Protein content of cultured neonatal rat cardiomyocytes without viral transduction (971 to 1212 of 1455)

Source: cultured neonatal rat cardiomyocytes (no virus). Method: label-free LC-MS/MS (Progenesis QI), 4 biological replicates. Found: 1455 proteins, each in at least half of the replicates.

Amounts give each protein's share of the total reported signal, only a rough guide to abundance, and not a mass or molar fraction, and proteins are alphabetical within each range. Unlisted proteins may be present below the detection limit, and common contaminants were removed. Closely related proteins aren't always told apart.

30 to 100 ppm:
ATP-binding cassette sub-family D member 3 (Abcd3) [P16970]; Alpha-adducin (Add1) [Q63028]; AP-1 complex subunit beta-1 (Ap1b1) [P52303]; Apoptotic protease-activating factor 1 (Apaf1) [Q9EPV5]; Acylamino-acid-releasing enzyme (Apeh) [P13676]; Aquaporin-1 (Aqp1) [P29975]; V-type proton ATPase 116 kDa subunit a 1 (Atp6v0a1) [P25286]; V-type proton ATPase subunit E 1 (Atp6v1e1) [Q6PCU2]; Biglycan (Bgn) [P47853]; Biliverdin reductase A (Blvra) [P46844]; BRO1 domain-containing protein BROX (Brox) [Q4V8K5]; Caveolae-associated protein 3 (Cavin3) [Q9Z1H9]; Coiled-coil domain-containing protein 33 (Ccdc33) [Q5XIR4]; Leukocyte surface antigen CD47 (Cd47) [P97829]; Protein CDV3 homolog (Cdv3) [Q5XIM5]; MICOS complex subunit Mic25 (Chchd6) [D4A7N1]; Charged multivesicular body protein 5 (Chmp5) [Q4QQV8]; Cysteine and histidine-rich domain-containing protein 1 (Chordc1) [D4A4T9]; Cold-inducible RNA-binding protein (Cirbp) [P60825]; CLIP-associating protein 2 (Clasp2) [Q99JD4].
CCHC-type zinc finger nucleic acid binding protein (Cnbp) [P62634]; Calponin-3 (Cnn3) [P37397]; Carboxypeptidase D (Cpd) [Q9JHW1]; Cyclic AMP-responsive element-binding protein 1 (Creb1) [P15337]; Crk-like protein (Crkl) [Q5U2U2]; Quinone oxidoreductase (Cryz) [Q6AYT0]; Casein kinase I isoform alpha (Csnk1a1) [P97633]; Dipeptidyl peptidase 1 (Ctsc) [P80067]; Cullin-3 (Cul3) [B5DF89]; Protein CutA (Cuta) [Q6MGD0]; Coxsackievirus and adenovirus receptor homolog (Cxadr) [Q9R066]; Cytochrome b5 (Cyb5a) [P00173]; Disks large homolog 1 (Dlg1) [Q62696]; DnaJ homolog subfamily B member 11 (Dnajb11) [Q6TUG0]; Deoxyuridine 5'-triphosphate nucleotidohydrolase (Dut) [P70583]; Cytoplasmic dynein 1 intermediate chain 2 (Dync1i2) [Q62871]; EH domain-containing protein 2 (Ehd2) [Q4V8H8]; Eukaryotic translation initiation factor 2 subunit 3, X-linked (Eif2s3) [P81795]; Eukaryotic initiation factor 4A-III (Eif4a3) [Q3B8Q2]; Echinoderm microtubule-associated protein-like 2 (Eml2) [Q6P6T4].
Epoxide hydrolase 1 (Ephx1) [P07687]; Bifunctional epoxide hydrolase 2 (Ephx2) [P80299]; Epithelial splicing regulatory protein 2 (Esrp2) [B2RYJ8]; Oxaloacetate tautomerase FAHD1, mitochondrial (Fahd1) [Q6AYQ8]; NADPH:adrenodoxin oxidoreductase, mitochondrial (Fdxr) [P56522]; Peptidyl-prolyl cis-trans isomerase FKBP9 (Fkbp9) [Q66H94]; Glycine amidinotransferase, mitochondrial (Gatm) [P50442]; Glia maturation factor beta (Gmfb) [Q63228]; Guanine nucleotide-binding protein subunit alpha-11 (Gna11) [Q9JID2]; Guanine nucleotide-binding protein G(q) subunit alpha (Gnaq) [P82471]; Golgin subfamily A member 2 (Golga2) [Q62839]; Glycerol-3-phosphate dehydrogenase [NAD(+)], cytoplasmic (Gpd1) [O35077]; COP9 signalosome complex subunit 1 (Gps1) [P97834]; Glycogen synthase kinase-3 beta (Gsk3b) [P18266]; Glutathione reductase (Gsr) [P70619]; General transcription factor II-I (Gtf2i) [Q5U2Y1]; Histone H1.0 (H1-0) [P43278]; Histone H2A.Z (H2az1) [P0C0S7]; Hepatocyte growth factor-regulated tyrosine kinase substrate (Hgs) [Q9JJ50]; Very-long-chain 3-oxoacyl-CoA reductase (Hsd17b12) [Q6P7R8].
Heat shock-related 70 kDa protein 2 (Hspa2) [P14659]; Heat shock protein beta-8 (Hspb8) [Q9EPX0]; Intercellular adhesion molecule 1 (Icam1) [Q00238]; Isopentenyl-diphosphate Delta-isomerase 1 (Idi1) [O35760]; Inhibitor of nuclear factor kappa-B kinase-interacting protein (Ikbip) [Q5EAJ6]; Interleukin-1 receptor accessory protein (Il1rap) [Q63621]; Probable E3 ubiquitin-protein ligase IRF2BPL (Irf2bpl) [Q5EIC4]; IST1 homolog (Ist1) [Q568Z6]; Kynurenine--oxoglutarate transaminase 3 (Kyat3) [Q58FK9]; Endoribonuclease LACTB2 (Lactb2) [Q561R9]; Laminin subunit beta-2 (Lamb2) [P15800]; La-related protein 7 (Larp7) [Q5XI01]; Protein lin-7 homolog C (Lin7c) [Q792I0]; Latexin (Lxn) [Q64361]; Microtubule-associated protein 1S (Map1s) [P0C5W1]; Mitogen-activated protein kinase 10 (Mapk10) [P49187]; Myristoylated alanine-rich C-kinase substrate (Marcks) [P30009]; Protein MEMO1 (Memo1) [Q4QQR9]; Mitochondrial pyruvate carrier 2 (Mpc2) [P38718]; Large ribosomal subunit protein uL10m (Mrpl10) [P0C2C4].
Large ribosomal subunit protein mL46 (Mrpl46) [Q5RK00]; NADH-ubiquinone oxidoreductase chain 5 (Mt-nd5) [P11661]; Myeloid-associated differentiation marker (Myadm) [Q6VBQ5]; MYG1 exonuclease (Myg1) [Q641W2]; Unconventional myosin-IXa (Myo9a) [Q9Z1N3]; Unconventional myosin-IXb (Myo9b) [Q63358]; NADH dehydrogenase [ubiquinone] 1 alpha subcomplex assembly factor 4 (Ndufaf4) [Q9NQR8]; NADH dehydrogenase [ubiquinone] 1 beta subcomplex subunit 1 (Ndufb1) [P0DN35]; Ubiquitin-like protein NEDD8 (Nedd8) [Q71UE8]; Nuclear factor 1 A-type (Nfia) [P09414]; Protein Niban 2 (Niban2) [B4F7E8]; Glycylpeptide N-tetradecanoyltransferase 1 (Nmt1) [Q8K1Q0]; Natriuretic peptides B (Nppb) [P13205]; Neurotrophin-3 (Ntf3) [P18280]; Cytosolic Fe-S cluster assembly factor NUBP2 (Nubp2) [Q68FS1]; ADP-sugar pyrophosphatase (Nudt5) [Q6AY63]; Nucleoporin NUP35 (Nup35) [Q68FY1]; Nuclear pore complex protein Nup93 (Nup93) [Q66HC5]; UDP-N-acetylglucosamine--peptide N-acetylglucosaminyltransferase 110 kDa subunit (Ogt) [P56558]; Peptidylglycine alpha-amidating monooxygenase (Pam) [P14925].
Proliferating cell nuclear antigen (Pcna) [P04961]; Programmed cell death protein 6 (Pdcd6) [G3V7W1]; [Pyruvate dehydrogenase (acetyl-transferring)] kinase isozyme 1, mitochondrial (Pdk1) [Q63065]; PDZ and LIM domain protein 7 (Pdlim7) [Q9Z1Z9]; Sister chromatid cohesion protein PDS5 homolog B (Pds5b) [Q6TRW4]; Serine/threonine-protein phosphatase PGAM5, mitochondrial (Pgam5) [Q562B5]; Type 2 phosphatidylinositol 4,5-bisphosphate 4-phosphatase (Pip4p2) [Q4V888]; Pirin (Pir) [Q5M827]; NADPH--cytochrome P450 reductase (Por) [P00388]; Peptidyl-prolyl cis-trans isomerase G (Ppig) [O55035]; Serine/threonine-protein phosphatase PP1-alpha catalytic subunit (Ppp1ca) [P62138]; Protein phosphatase 1 regulatory subunit 7 (Ppp1r7) [Q5HZV9]; Serine/threonine-protein phosphatase 2A 55 kDa regulatory subunit B alpha isoform (Ppp2r2a) [P36876]; Serine/threonine-protein phosphatase 2A 56 kDa regulatory subunit beta isoform (Ppp2r5b) [Q80W83]; Phosphoribosyl pyrophosphate synthase-associated protein 2 (Prpsap2) [O08618]; Tyrosine-protein phosphatase non-receptor type 11 (Ptpn11) [P41499]; Ras-related protein Rab-13 (Rab13) [P35286]; Ras-related protein Rab-21 (Rab21) [Q6AXT5]; Geranylgeranyl transferase type-2 subunit alpha (Rabggta) [Q08602]; mRNA export factor (Rae1) [Q3SWS8].
Ras-related protein Rap-1b (Rap1b) [Q62636]; Ras-specific guanine nucleotide-releasing factor 1 (Rasgrf1) [P28818]; Myosin regulatory light chain RLC-A (Rlc-a) [P13832]; E3 ubiquitin-protein ligase RNF166 (Rnf166) [Q6J1I7]; Sec1 family domain-containing protein 1 (Scfd1) [Q62991]; Signal peptidase complex catalytic subunit SEC11A (Sec11a) [P42667]; Septin-8 (Septin8) [B0BNF1]; NAD-dependent protein deacetylase sirtuin-2 (Sirt2) [Q5RJQ4]; Tricarboxylate transport protein, mitochondrial (Slc25a1) [P32089]; Striated muscle-specific serine/threonine-protein kinase (Speg) [Q63638]; SPRY domain-containing protein 4 (Spryd4) [Q4FZT8]; Translocon-associated protein subunit alpha (Ssr1) [Q7TPJ0]; STE20/SPS1-related proline-alanine-rich protein kinase (Stk39) [O88506]; Syntaxin-7 (Stx7) [O70257]; Sulfite oxidase, mitochondrial (Suox) [Q07116]; Tubulin-specific chaperone A (Tbca) [Q6PEC1]; Mitochondrial import inner membrane translocase subunit Tim21 (Timm21) [Q5U2X7]; Transmembrane emp24 domain-containing protein 2 (Tmed2) [Q63524]; Troponin T, slow skeletal muscle (Tnnt1) [Q7TNB2]; Tensin-4 (Tns4) [Q4V8I3].
Mitochondrial import receptor subunit TOM22 homolog (Tomm22) [Q75Q41]; Mitochondrial import receptor subunit TOM40 homolog (Tomm40) [Q75Q40]; Tumor susceptibility gene 101 protein (Tsg101) [Q6IRE4]; Nucleolar transcription factor 1 (Ubtf) [P25977]; UBX domain-containing protein 4 (Ubxn4) [Q5HZY0]; Ubiquitin carboxyl-terminal hydrolase isozyme L1 (Uchl1) [Q00981]; UDP-glucose 6-dehydrogenase (Ugdh) [O70199]; WW domain-binding protein 11 (Wbp11) [Q5PQQ2]; Xin actin-binding repeat-containing protein 2 (Xirp2) [Q71LX6].

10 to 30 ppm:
Cytosolic acyl coenzyme A thioester hydrolase (Acot7) [Q64559]; Long-chain-fatty-acid--CoA ligase 5 (Acsl5) [O88813]; S-adenosylhomocysteine hydrolase-like protein 1 (Ahcyl1) [B5DFN2]; AP-1 complex subunit mu-1 (Ap1m1) [Q32Q06]; ADP-ribosylation factor GTPase-activating protein 2 (Arfgap2) [Q3MID3]; ADP-ribosylation factor-like protein 3 (Arl3) [P37996]; PRA1 family protein 3 (Arl6ip5) [Q9ES40]; Sodium/potassium-transporting ATPase subunit alpha-2 (Atp1a2) [P06686]; ATP synthase subunit ATP5MPL, mitochondrial (Atp5mpl) [D3Z9R8]; Branched-chain-amino-acid aminotransferase, mitochondrial (Bcat2) [O35854]; Calpain-1 catalytic subunit (Capn1) [P97571]; PAT complex subunit CCDC47 (Ccdc47) [Q5U2X6]; Coiled-coil domain-containing protein 60 (Ccdc60) [Q3ZAV0]; CDK5 regulatory subunit-associated protein 3 (Cdk5rap3) [Q9JLH7]; CUGBP Elav-like family member 1 (Celf1) [Q4QQT3]; CUGBP Elav-like family member 2 (Celf2) [Q792H5]; Copine-1 (Cpne1) [D4A1R8]; Oxygen-dependent coproporphyrinogen-III oxidase, mitochondrial (Cpox) [Q3B7D0]; Cleavage and polyadenylation specificity factor subunit 7 (Cpsf7) [Q5XI29]; Src substrate cortactin (Cttn) [Q66HL2]; Disabled homolog 2 (Dab2) [O88797]; ATP-dependent RNA helicase DDX39A (Ddx39a) [Q5U216].
Dynein axonemal heavy chain 7 (Dnah7) [Q63170]; DnaJ homolog subfamily C member 3 (Dnajc3) [Q9R0T3]; Dynein light chain Tctex-type 1 (Dynlt1) [Q9Z336]; Eukaryotic translation initiation factor 5B (Eif5b) [B2GUV7]; Erlin-2 (Erlin2) [B5DEH2]; Ribosome-releasing factor 2, mitochondrial (Gfm2) [Q5BJP6]; Glycerol kinase (Gk) [Q63060]; Cytokine-like nuclear factor N-PAC (Glyr1) [Q5RKH0]; Mannose-1-phosphate guanylyltransferase regulatory subunit alpha (Gmppa) [Q5XIC1]; Maleylacetoacetate isomerase (Gstz1) [P57113]; Histone deacetylase 1 (Hdac1) [Q4QQW4]; Beta-hexosaminidase subunit alpha (Hexa) [Q641X3]; High mobility group protein HMG-I/HMG-Y (Hmga1) [Q8K585]; Estradiol 17-beta-dehydrogenase 11 (Hsd17b11) [Q6AYS8]; NF-kappa-B essential modulator (Ikbkg) [Q6TMG5]; Phosphatidylinositol 3,4,5-trisphosphate 5-phosphatase 2 (Inppl1) [Q9WVR3]; IQ and AAA domain-containing protein 1-like (Iqca1l) [Q6AXQ7]; Kinase D-interacting substrate of 220 kDa (Kidins220) [Q9EQG6]; Kinesin-like protein KIF3C (Kif3c) [O55165]; Kinesin light chain 4 (Klc4) [Q5PQM2]; Galectin-3-binding protein (Lgals3bp) [O70513]; Dolichyl-diphosphooligosaccharide--protein glycosyltransferase subunit MAGT1 (Magt1) [O35777].
Microtubule-associated protein RP/EB family member 2 (Mapre2) [Q3B8Q0]; Methyl-CpG-binding protein 2 (Mecp2) [Q00566]; Mitofusin-1 (Mfn1) [Q8R4Z9]; Misshapen-like kinase 1 (Mink1) [F1LP90]; Mitochondrial intermediate peptidase (Mipep) [Q01992]; Mannose-6-phosphate isomerase (Mpi) [Q68FX1]; Large ribosomal subunit protein uL14m (Mrpl14) [Q7M0E7]; Large ribosomal subunit protein bL9m (Mrpl9) [Q641X9]; Myosin regulatory light polypeptide 9 (Myl9) [Q64122]; NEDD8-activating enzyme E1 regulatory subunit (Nae1) [Q9Z1A5]; ATP-dependent (S)-NAD(P)H-hydrate dehydratase (Naxd) [D4AAT7]; Nicastrin (Ncstn) [Q8CGU6]; Neudesin (Nenf) [Q6IUR5]; Neurofibromin (Nf1) [P97526]; Neurolysin, mitochondrial (Nln) [P42676]; Protein O-GlcNAcase (Oga) [Q8VIJ5]; tRNA N6-adenosine threonylcarbamoyltransferase (Osgep) [Q9WVS2]; Platelet-activating factor acetylhydrolase IB subunit alpha1 (Pafah1b3) [O35263]; PEST proteolytic signal-containing nuclear protein (Pcnp) [Q7TP40]; Xaa-Pro dipeptidase (Pepd) [Q5I0D7]; Glycerol-3-phosphate phosphatase (Pgp) [D3ZDK7]; Phosphatidylinositol 5-phosphate 4-kinase type-2 alpha (Pip4k2a) [Q9R0I8].
Protein phosphatase 1G (Ppm1g) [F1LNI5]; Serine/threonine-protein phosphatase PP1-gamma catalytic subunit (Ppp1cc) [P63088]; Guanine nucleotide-exchange factor SEC12 (Preb) [Q9WTV0]; 5'-AMP-activated protein kinase catalytic subunit alpha-1 (Prkaa1) [P54645]; cAMP-dependent protein kinase catalytic subunit beta (Prkacb) [P68182]; cAMP-dependent protein kinase type II-alpha regulatory subunit (Prkar2a) [P12368]; 26S proteasome non-ATPase regulatory subunit 9 (Psmd9) [Q9WTV5]; Phosphoserine phosphatase (Psph) [Q5M819]; Phosphatidylglycerophosphatase and protein-tyrosine phosphatase 1 (Ptpmt1) [P0C089]; Ankycorbin (Rai14) [Q5U312]; Ras GTPase-activating protein 1 (Rasa1) [P50904]; Oligoribonuclease, mitochondrial (Rexo2) [Q5U1X1]; Rho-associated protein kinase 1 (Rock1) [Q63644]; Large ribosomal subunit protein eL36 (Rpl36) [P39032]; Septin-9 (Septin9) [Q9QZR6]; Long-chain fatty acid transport protein 1 (Slc27a1) [P97849]; Solute carrier family 2, facilitated glucose transporter member 1 (Slc2a1) [P11167]; Small muscular protein (Smpx) [Q925F0]; Synaptosomal-associated protein 23 (Snap23) [O70377]; Clathrin coat assembly protein AP180 (Snap91) [Q05140]; Striatin-3 (Strn3) [P58405]; Syntaxin-4 (Stx4) [Q08850].
Surfeit locus protein 1 (Surf1) [Q9QXU2]; Very-long-chain enoyl-CoA reductase (Tecr) [Q64232]; Transmembrane 9 superfamily member 2 (Tm9sf2) [Q66HG5]; Ubiquinol-cytochrome-c reductase complex assembly factor 2 (Uqcc2) [B5DFN3]; Vacuolar protein sorting-associated protein 45 (Vps45) [O08700].